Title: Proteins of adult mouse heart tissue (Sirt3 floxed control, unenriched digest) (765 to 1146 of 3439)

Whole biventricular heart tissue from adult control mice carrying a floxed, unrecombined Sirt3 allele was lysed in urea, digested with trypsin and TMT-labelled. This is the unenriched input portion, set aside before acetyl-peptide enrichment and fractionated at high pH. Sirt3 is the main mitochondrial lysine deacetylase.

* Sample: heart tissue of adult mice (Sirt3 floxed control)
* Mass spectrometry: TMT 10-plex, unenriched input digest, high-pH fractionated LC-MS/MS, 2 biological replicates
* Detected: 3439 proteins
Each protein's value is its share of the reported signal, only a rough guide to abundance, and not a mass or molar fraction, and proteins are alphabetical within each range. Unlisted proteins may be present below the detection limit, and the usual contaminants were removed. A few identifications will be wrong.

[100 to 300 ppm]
Gene,Protein name
1700021F05Rik,Protein 1700021F05Rik
Aars1,"Alanine--tRNA ligase, cytoplasmic"
Abat,"4-aminobutyrate aminotransferase, mitochondrial"
Abcc9,ATP-binding cassette sub-family C member 9
Abce1,ATP-binding cassette sub-family E member 1
Abhd11,sn-1-specific diacylglycerol lipase ABHD11
Acacb,Acetyl-CoA carboxylase 2
Acot10/Acot9,"Acyl-coenzyme A thioesterase 10, mitochondrial"
Acot7,Cytosolic acyl coenzyme A thioester hydrolase
Acp6,Lysophosphatidic acid phosphatase type 6
Actr2,Actin-related protein 2
Actr3,Actin-related protein 3
Acyp1,Acylphosphatase
Adck1,AarF domain-containing protein kinase 1
Adh1,Alcohol dehydrogenase 1
Adhfe1,"Hydroxyacid-oxoacid transhydrogenase, mitochondrial"
Agk,"Acylglycerol kinase, mitochondrial"
Ahcyl1/Ahcy,S-adenosylhomocysteine hydrolase-like protein 1
Akr1b10,"Aldo-keto reductase family 1, member B10 (aldose reductase)"
Akr1b8,Aldose reductase-related protein 2
Aldh1a1,Aldehyde dehydrogenase 1A1
Aldh9a1/Mrps2,4-trimethylaminobutyraldehyde dehydrogenase
Ank3,Ankyrin-3
Anp32b/Anp32a,Acidic leucine-rich nuclear phosphoprotein 32 family member B
Anxa3,Annexin A3
Anxa4,Annexin A4
Ap2m1,AP-2 complex subunit mu
Apeh,Acylamino-acid-releasing enzyme
Apip,Methylthioribulose-1-phosphate dehydratase
Apoa2,Apolipoprotein A-II
Apoc1,Apolipoprotein C-I
Apoh,Beta-2-glycoprotein 1
Arcn1,Coatomer subunit delta
Arl6ip5,PRA1 family protein 3
Arl8b/Arl8a,ADP-ribosylation factor-like protein 8B
Arpc2,Actin-related protein 2/3 complex subunit 2
Aspn,Asporin
Atox1,Copper transport protein ATOX1
Atp5mj,"ATP synthase F(0) complex subunit j, mitochondrial"
Atpaf1,ATP synthase mitochondrial F1 complex assembly factor 1
Bag2,BAG family molecular chaperone regulator 2
Bcam,Basal cell adhesion molecule
Blvra,Biliverdin reductase A
Bola3,BolA-like protein 3
Bzw2,eIF5-mimic protein 1
C9,Complement component 9
Ca1,Carbonic anhydrase 1
Calm1,Calmodulin-1
Camk2g/Camk2d,Calcium/calmodulin-dependent protein kinase type II subunit gamma
Capza1/Capza2,F-actin-capping protein subunit alpha-1
Cbr4,3-oxoacyl-[acyl-carrier-protein] reductase
Cdc42,Cell division control protein 42 homolog
Chmp5,Charged multivesicular body protein 5
Cisd2,CDGSH iron-sulfur domain-containing protein 2
Cisd3,"CDGSH iron-sulfur domain-containing protein 3, mitochondrial"
Ckap5,Cytoskeleton-associated protein 5
Clpb,Caseinolytic peptidase B protein homolog
Clpx,"ATP-dependent clpX-like chaperone, mitochondrial"
Clta,Clathrin light chain
Cmpk1,UMP-CMP kinase
Cndp2,Cytosolic non-specific dipeptidase
Coa7,Cytochrome c oxidase assembly factor 7
Copa,Coatomer subunit alpha
Cops2,COP9 signalosome complex subunit 2
Cops4,COP9 signalosome complex subunit 4
Coq10a,Coenzyme Q10A
Coq3,"Ubiquinone biosynthesis O-methyltransferase, mitochondrial"
Coq5,"2-methoxy-6-polyprenyl-1,4-benzoquinol methylase, mitochondrial"
Coq7,"5-demethoxyubiquinone hydroxylase, mitochondrial"
Coro1c,Coronin-1C
Cox17,Cytochrome c oxidase copper chaperone
Cox7a1,"Cytochrome c oxidase subunit 7A1, mitochondrial"
Cox7a2,"Cytochrome c oxidase subunit 7A2, mitochondrial"
Cryz,Quinone oxidoreductase
Csnk2a1/Ckmt2,Casein kinase II subunit alpha
Csrp1,Cysteine and glycine-rich protein 1
Cstb,Cystatin-B
Ctnnb1,Catenin beta-1
Ctnnd1,Catenin delta-1
Cyb5b,Cytochrome b5 type B
Cyb5r3,NADH-cytochrome b5 reductase 3
Ddx1,ATP-dependent RNA helicase DDX1
Ddx39b,Spliceosome RNA helicase Ddx39b
Ddx5,DEAD (Asp-Glu-Ala-Asp) box polypeptide 5
Dnajb4,DnaJ homolog subfamily B member 4
Dpysl3,Dihydropyrimidinase-related protein 3
Dst,Dystonin
Dync1li1,Cytoplasmic dynein 1 light intermediate chain 1
Dynll2,"Dynein light chain 2, cytoplasmic"
Echdc3,"Enoyl-CoA hydratase domain-containing protein 3, mitochondrial"
Ecpas,Proteasome adapter and scaffold protein ECM29
Eif2s1,Eukaryotic translation initiation factor 2 subunit 1
Eif2s3x/Eif2s3y,"Eukaryotic translation initiation factor 2 subunit 3, X-linked"
Eif3b,Eukaryotic translation initiation factor 3 subunit B
Eif3c,Eukaryotic translation initiation factor 3 subunit C
Eif3j2,Eukaryotic translation initiation factor 3 subunit J-B
Eif4b,Eukaryotic translation initiation factor 4B
Eif4h,Eukaryotic translation initiation factor 4H
Eif5,Eukaryotic translation initiation factor 5
Elob,Elongin-B
Eml2,Echinoderm microtubule-associated protein-like 2
Eno2,Gamma-enolase
Ensa,Alpha-endosulfine
Epb41,Protein 4.1
Epb41l2,Band 4.1-like protein 2
Esd,S-formylglutathione hydrolase
Ethe1,"Persulfide dioxygenase ETHE1, mitochondrial"
F13a1,Coagulation factor XIII A chain
Fabp5,Fatty acid-binding protein 5
Fblim1,Filamin-binding LIM protein 1
Fdx1,"Adrenodoxin, mitochondrial"
Flad1,FAD synthase
Flot1,Flotillin-1
Flot2,"Flotillin 2, isoform CRA_a"
Fus,RNA-binding protein FUS
Fxr1,RNA-binding protein FXR1
Fyco1,FYVE and coiled-coil domain-containing protein 1
Ganab,Neutral alpha-glucosidase AB
Gfm2,"Ribosome-releasing factor 2, mitochondrial"
Gimap4,GTPase IMAP family member 4
Gja1,Gap junction alpha-1 protein
Glg1,Golgi apparatus protein 1
Glrx3,Glutaredoxin-3
Glrx5,"Glutaredoxin-related protein 5, mitochondrial"
Glul,Glutamine synthetase
Gm10020,Ribosomal protein L15
Gm20547,Predicted gene 20547
Gmpr,GMP reductase 1
Gnai2,Guanine nucleotide-binding protein G(i) subunit alpha-2
Gnb1,Guanine nucleotide-binding protein G(I)/G(S)/G(T) subunit beta-1
Gnpat,Dihydroxyacetone phosphate acyltransferase
Golga4,Golgin subfamily A member 4
Gpd2,Glycerol-3-phosphate dehydrogenase
Gps1,COP9 signalosome complex subunit 1
Gpx3,Glutathione peroxidase 3
Grb2,Growth factor receptor-bound protein 2
Gspt1,Eukaryotic peptide chain release factor GTP-binding subunit ERF3A
Gstm7,Glutathione S-transferase Mu 7
Gstz1,Maleylacetoacetate isomerase
Gyg,Glycogenin
H1-5,Histone H1.5
Hars1,"Histidine--tRNA ligase, cytoplasmic"
Hdgf,Hepatoma-derived growth factor
Hdhd2,Haloacid dehalogenase-like hydrolase domain-containing protein 2
Hist1h2af/Hist2h2aa1,Histone H2A type 1-F
Hmgb2,High mobility group protein B2
Hmgb3,High mobility group protein B3
Hmgn2,Non-histone chromosomal protein HMG-17
Hnrnpa3,Heterogeneous nuclear ribonucleoprotein A3
Hnrnpc,Heterogeneous nuclear ribonucleoproteins C1/C2
Hnrnpl,Heterogeneous nuclear ribonucleoprotein L
Hnrnpr,Heterogeneous nuclear ribonucleoprotein R
Hsd17b8,(3R)-3-hydroxyacyl-CoA dehydrogenase
Hspa12b,Heat shock 70 kDa protein 12B
Hspb6,Heat shock protein beta-6
Hspb7,Heat shock protein beta-7
Hspb8,Heat shock protein beta-8
Huwe1,E3 ubiquitin-protein ligase HUWE1
Iars1,"Isoleucine--tRNA ligase, cytoplasmic"
Ighg2b,Immunoglobulin heavy constant gamma 2B
Ighm,Ig mu chain C region
Igkc,Immunoglobulin kappa constant
Iscu,Iron-sulfur cluster assembly enzyme ISCU
Isoc2a,Isochorismatase domain-containing protein 2A
Itih1,Inter-alpha-trypsin inhibitor heavy chain H1
Itih4,"Inter alpha-trypsin inhibitor, heavy chain 4"
Kgd4,Alpha-ketoglutarate dehydrogenase component 4
Khsrp,Far upstream element-binding protein 2
L2hgdh,"L-2-hydroxyglutarate dehydrogenase, mitochondrial"
Lactb,"Serine beta-lactamase-like protein LACTB, mitochondrial"
Lama5,Laminin subunit alpha-5
Lars2,"Probable leucine--tRNA ligase, mitochondrial"
Lasp1,LIM and SH3 domain protein 1
Lbr,Delta(14)-sterol reductase LBR
Lcp1,Plastin-2
Lims2,LIM and senescent cell antigen-like-containing domain protein 2
Lmcd1,LIM and cysteine-rich domains protein 1
Lmod2,Leiomodin-2
Lnpep,Leucyl-cystinyl aminopeptidase
Lyrm7,Complex III assembly factor LYRM7
Lzic,Protein LZIC
Macf1,Microtubule-actin cross-linking factor 1
Map3k20,Mitogen-activated protein kinase kinase kinase 20
Mapkapk2/Mapkapk3,MAP kinase-activated protein kinase 2
Mapre3,Microtubule-associated protein RP/EB family member 3
Mapt,Microtubule-associated protein
Metap2,Methionine aminopeptidase 2
Mgll,Monoglyceride lipase
Micos13,MICOS complex subunit MIC13
Mmaa,"Methylmalonic aciduria type A homolog, mitochondrial"
Mpst,3-mercaptopyruvate sulfurtransferase
Mrpl1/Ptcd3,Large ribosomal subunit protein uL1m
Mrpl15,Large ribosomal subunit protein uL15m
Mrpl3,Large ribosomal subunit protein uL3m
Mrpl58,Large ribosomal subunit protein mL62
Mrps22,Small ribosomal subunit protein mS22
Mrps27,Small ribosomal subunit protein mS27
Mrps5,Small ribosomal subunit protein uS5m
Mrps9,Small ribosomal subunit protein uS9m
Mrrf,"Ribosome-recycling factor, mitochondrial"
Msrb2,"Methionine-R-sulfoxide reductase B2, mitochondrial"
Mtatp8,ATP synthase F(0) complex subunit 8
Mterf2,"Transcription termination factor 2, mitochondrial"
Mtfp1,Mitochondrial fission process protein 1
Mtnd1,NADH-ubiquinone oxidoreductase chain 1
Mtnd4,NADH-ubiquinone oxidoreductase chain 4
Mtx1,Metaxin-1
Mup17/Mup2,Major urinary protein 17
Myh3,Myosin-3
Myl4,Myosin light chain 4
Myl7,"Myosin regulatory light chain 2, atrial isoform"
Mypn,Myopalladin
Naxe,NAD(P)H-hydrate epimerase
Ndufa11,NADH dehydrogenase [ubiquinone] 1 alpha subcomplex subunit 11
Ndufaf2,NADH dehydrogenase [ubiquinone] 1 alpha subcomplex assembly factor 2
Ndufc2,NADH dehydrogenase [ubiquinone] 1 subunit C2
Nlrx1,NLR family member X1
Nono,Non-POU domain-containing octamer-binding protein
Npm1,Nucleophosmin
Nqo2,Ribosyldihydronicotinamide dehydrogenase [quinone]
Nsf,Vesicle-fusing ATPase
Nsfl1c,NSFL1 cofactor p47
Nudc/Camk2g/Camk2d/…,Nuclear migration protein nudC
Nutf2,Nuclear transport factor 2
Opa3,Optic atrophy 3 protein homolog
Oplah,5-oxoprolinase
Pa2g4,Proliferation-associated 2G4
Pabpc1,Polyadenylate-binding protein 1
Pakap,Paralemmin A kinase anchor protein
Pank4,4'-phosphopantetheine phosphatase
Parvb,Beta-parvin
Pcmt1,Protein-L-isoaspartate O-methyltransferase
Pdcd5,Programmed cell death protein 5
Pdia4,Protein disulfide-isomerase A4
Pdk4,"[Pyruvate dehydrogenase (acetyl-transferring)] kinase isozyme 4, mitochondrial"
Pdlim1,PDZ and LIM domain protein 1
Pdp1,"[Pyruvate dehydrogenase [acetyl-transferring]]-phosphatase 1, mitochondrial"
Pdpr,"Pyruvate dehydrogenase phosphatase regulatory subunit, mitochondrial"
Pfdn2,Prefoldin subunit 2
Pfkl,"ATP-dependent 6-phosphofructokinase, liver type"
Pfkp,ATP-dependent 6-phosphofructokinase
Pgls,6-phosphogluconolactonase
Pgp,Glycerol-3-phosphate phosphatase
Phpt1,14 kDa phosphohistidine phosphatase
Pitpna,Phosphatidylinositol transfer protein alpha isoform
Plaa,Phospholipase A-2-activating protein
Pln,Phospholamban
Pls3,Plastin-3
Pm20d2,Xaa-Arg dipeptidase
Pmm2,Phosphomannomutase 2
Pmpca,Mitochondrial-processing peptidase subunit alpha
Por,NADPH--cytochrome P450 reductase
Ppib,Peptidyl-prolyl cis-trans isomerase B
Ppie/Ppif,Peptidyl-prolyl cis-trans isomerase E
Ppp1cc/Ppp1ca/Ppp1cb,Serine/threonine-protein phosphatase PP1-gamma catalytic subunit
Ppp1r7,Protein phosphatase 1 regulatory subunit 7
Ppp2cb/Ppp2ca,Serine/threonine-protein phosphatase 2A catalytic subunit beta isoform
Ppp2r5a,Serine/threonine-protein phosphatase 2A 56 kDa regulatory subunit alpha isoform
Ppp5c,Serine/threonine-protein phosphatase 5
Prelp,Prolargin
Prep,Prolyl endopeptidase
Prkaca,cAMP-dependent protein kinase catalytic subunit alpha
Psma2,Proteasome subunit alpha type-2
Psma5,Proteasome subunit alpha type-5
Psma6,Proteasome subunit alpha type-6
Psmb5,Proteasome subunit beta type-5
Psmd12,26S proteasome non-ATPase regulatory subunit 12
Psmd14,26S proteasome non-ATPase regulatory subunit 14
Psmd3,26S proteasome non-ATPase regulatory subunit 3
Psmd6,26S proteasome non-ATPase regulatory subunit 6
Psmd8,26S proteasome non-ATPase regulatory subunit 8
Ptcd3,Small ribosomal subunit protein mS39
Ptges3,Prostaglandin E synthase 3
Ptgr3,Prostaglandin reductase-3
Pura,Transcriptional activator protein Pur-alpha
Qdpr,Dihydropteridine reductase
Rab10/Rab1a/Rab3a/…,Ras-related protein Rab-10
Rab12,Ras-related protein Rab-12
Rab14,Ras-related protein Rab-14
Rab2a,Ras-related protein Rab-2A
Rab6a,Ras-related protein Rab-6A
Rab7a,Ras-related protein Rab-7a
Rad23b,UV excision repair protein RAD23 homolog B
Ran,GTP-binding nuclear protein Ran
Rap1b/Rap1a,Ras-related protein Rap-1b
Rbmx/Rbmxl1,"RNA-binding motif protein, X chromosome"
Rpl12,Large ribosomal subunit protein uL11
Rpl18a,60S ribosomal protein L18a
Rpl21,Large ribosomal subunit protein eL21
Rpl23,Large ribosomal subunit protein uL14
Rpl24,Large ribosomal subunit protein eL24
Rpl26,Large ribosomal subunit protein uL24
Rpl27a,Large ribosomal subunit protein uL15
Rpl3,Large ribosomal subunit protein uL3
Rpl30,Large ribosomal subunit protein eL30
Rpl31,Large ribosomal subunit protein eL31
Rpl32,Large ribosomal subunit protein eL32
Rpl35,Large ribosomal subunit protein uL29
Rpl35a,Large ribosomal subunit protein eL33
Rpl37a,Large ribosomal subunit protein eL43
Rpl38,Large ribosomal subunit protein eL38
Rpl8,Large ribosomal subunit protein uL2
Rps15,Small ribosomal subunit protein uS19
Rps15a,Small ribosomal subunit protein uS8
Rps17,Small ribosomal subunit protein eS17
Rps20,Small ribosomal subunit protein uS10
Rps23,Small ribosomal subunit protein uS12
Rps24,Small ribosomal subunit protein eS24
Rps25,Small ribosomal subunit protein eS25
Rps29,Small ribosomal subunit protein uS14
Rps5,Small ribosomal subunit protein uS7
Rps6,Small ribosomal subunit protein eS6
Rpsa,Small ribosomal subunit protein uS2
RTRAF,"RNA transcription, translation and transport factor protein"
S100a10,Protein S100-A10
S100a13,Protein S100-A13
Sacm1l,Phosphatidylinositol-3-phosphatase SAC1
Samhd1,Deoxynucleoside triphosphate triphosphohydrolase SAMHD1
Sccpdh,Saccharopine dehydrogenase-like oxidoreductase
Scrn3,Secernin-3
Sdr39u1,Epimerase family protein SDR39U1
Sec31a,Protein transport protein Sec31A
Sec31b/Idh2,Protein transport protein Sec31B
Serpina1c,Alpha-1-antitrypsin 1-3
Serpina1d,Alpha-1-antitrypsin 1-4
Serpinb6b,NK13
Sfpq,"Splicing factor, proline- and glutamine-rich"
Sgcb,Beta-sarcoglycan
Sgcd,Delta-sarcoglycan
Sh3bgr,SH3 domain-binding glutamic acid-rich protein
Sh3glb1,Endophilin-B1
Shmt2/Shmt1,"Serine hydroxymethyltransferase, mitochondrial"
Sirt5,"NAD-dependent protein deacylase sirtuin-5, mitochondrial"
Skp1,S-phase kinase-associated protein 1
Slc25a22,Mitochondrial glutamate carrier 1
Slc25a42,Mitochondrial coenzyme A transporter SLC25A42
Slc27a1,Long-chain fatty acid transport protein 1
Slc2a4,"Solute carrier family 2, facilitated glucose transporter member 4"
Slc4a1,Band 3 anion transport protein
Slk,STE20-like serine/threonine-protein kinase
Smpx,Small muscular protein
Snd1,Staphylococcal nuclease domain-containing protein 1
Spryd4,SPRY domain-containing protein 4
Stom,Stomatin
Supv3l1,"ATP-dependent RNA helicase SUPV3L1, mitochondrial"
Svil,Supervillin
Tango2,Transport and Golgi organization 2 homolog
Tcap,Telethonin
Tecr,Very-long-chain enoyl-CoA reductase
Tgfbi,Transforming growth factor-beta-induced protein ig-h3
Thop1,Thimet oligopeptidase
Timm13,Mitochondrial import inner membrane translocase subunit Tim13
Timm50,Mitochondrial import inner membrane translocase subunit TIM50
Timm8a1,Mitochondrial import inner membrane translocase subunit Tim8 A
Timm9,Mitochondrial import inner membrane translocase subunit Tim9
Tjp1,Tight junction protein 1
Tma7/Rpl38,Translation machinery-associated protein 7
Tmem143,Transmembrane protein 143
Tmsb4x,Thymosin beta-4
Tomm5,Mitochondrial import receptor subunit TOM5 homolog
Top2b/Cox5a,DNA topoisomerase 2-beta
Tppp3,Tubulin polymerization-promoting protein family member 3
Trdn,Triadin
Tst,Thiosulfate sulfurtransferase
Ttc38,Tetratricopeptide repeat protein 38
Tuba1a/Tuba1c,Tubulin alpha-1A chain
Txnrd1,"Thioredoxin reductase 1, cytoplasmic"
Txnrd2,"Thioredoxin reductase 2, mitochondrial"
Ubap2l,Ubiquitin-associated protein 2-like
Ube2m,NEDD8-conjugating enzyme Ubc12
Ube2n,Ubiquitin-conjugating enzyme E2 N
Ube2v2,Ubiquitin-conjugating enzyme E2 variant 2
Uchl3,Ubiquitin carboxyl-terminal hydrolase isozyme L3
Uqcc2,Ubiquinol-cytochrome c reductase complex assembly factor 2
Uqcr10,Cytochrome b-c1 complex subunit 9
Uso1,General vesicular transport factor p115
Vars1,Valine--tRNA ligase
Vwa5a,von Willebrand factor A domain-containing protein 5A
Wars1,"Tryptophan--tRNA ligase, cytoplasmic"
Xpnpep1,"X-prolyl aminopeptidase (Aminopeptidase P) 1, soluble, isoform CRA_b"
Yars,Tyrosine--tRNA ligase
Ywhab,14-3-3 protein beta/alpha